# Cricetulus griseus EIF3F – Eukaryotic translation initiation factor 3 subunit F

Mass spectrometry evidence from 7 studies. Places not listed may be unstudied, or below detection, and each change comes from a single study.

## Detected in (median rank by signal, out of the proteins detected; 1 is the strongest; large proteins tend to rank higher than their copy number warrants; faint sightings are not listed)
• V79 cells; rank 260 of 2200 (1 study)
• CHO cells; rank 320 of 1100 (1 study)
• CHO-K1 cells; rank 640 of 3700 (4 studies, 320 to 840)
• CHO-K1GS cells; rank 740 of 4700 (1 study)

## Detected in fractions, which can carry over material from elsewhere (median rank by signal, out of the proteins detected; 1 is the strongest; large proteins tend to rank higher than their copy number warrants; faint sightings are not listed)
• CHO cells, subcellular fractions pooled; rank 1200 of 4600 (1 study)